# sas (Putative epidermal cell surface receptor) in Drosophila melanogaster

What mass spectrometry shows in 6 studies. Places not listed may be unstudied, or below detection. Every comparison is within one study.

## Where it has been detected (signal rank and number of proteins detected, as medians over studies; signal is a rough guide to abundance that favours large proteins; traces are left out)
- trachea	no. 340 of 700 (1 study)
- prepupa	no. 2500 of 6900 (1 study)
- larva	no. 2200 of 5100 (2 studies, 1500 to 2900)
- head	no. 2700 of 5800 (2 studies, 1800 to 3600)

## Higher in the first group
- salm knockdown vs wild type [indirect flight muscles of adult Drosophila melanogaster]: 1.5× (n=2)